Caenorhabditis elegans noah-2 NOmpA Homolog (Drosophila nompA: no mechanoreceptor potential A)

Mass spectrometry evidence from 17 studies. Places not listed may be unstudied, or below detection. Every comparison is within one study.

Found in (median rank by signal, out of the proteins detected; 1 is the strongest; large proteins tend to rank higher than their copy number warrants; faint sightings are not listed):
- embryo; #430 of 1900 (1 study)
- larva; #580 of 3300 (1 study)
- L4 larva; #650 of 1700 (1 study)
- young adult; #1200 of 5200 (2 studies)
- whole organism; #1700 of 5200 (2 studies, 1600 to 1700)
- whole animal; #1900 of 5000 (3 studies, 980 to 3300)
- whole body; #2900 of 5100 (4 studies, 2200 to 3600)

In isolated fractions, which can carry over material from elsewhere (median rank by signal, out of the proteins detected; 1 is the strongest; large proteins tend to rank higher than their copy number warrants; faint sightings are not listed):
- whole-animal lysate, soluble fraction; #950 of 4000 (1 study)

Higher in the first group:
- whole daf-2(e1370) mutant Caenorhabditis elegans larvae | L3 larvae (exiting dauer) vs dauer larvae | 44x (n=3)
- insoluble protein aggregates from Caenorhabditis elegans | day 6 vs day 0, wild type | 5.9x (n=3)
- whole adult Caenorhabditis elegans worms fed E. coli HT115 | adult day 12 vs adult day 2, both control RNAi | 2.1x (n=5)
- whole wild-type Caenorhabditis elegans worms grown on E. coli | metformin (100 mM) vs untreated, in wild-type worms | 2x (n=3)

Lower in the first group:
- whole L1 larvae of Caenorhabditis elegans (wild type N2) | UV-B (60 mJ/cm2, 6 h) vs mock treatment | 9.4x (n=5)
- whole L1 larvae of Caenorhabditis elegans lin-52(n771) mutants | UV-B (60 mJ/cm2, 6 h) vs mock treatment | 5.4x (n=5)
- 1-day-old adult Caenorhabditis elegans wild-type worms | cisplatin (300 ug/ml, 6 h) vs untreated | 2.5x (n=4)
- 1-day-old adult Caenorhabditis elegans sek-1 mutant worms | cisplatin (300 ug/ml, 6 h) vs untreated, in sek-1 mutants | 1.5x (n=4)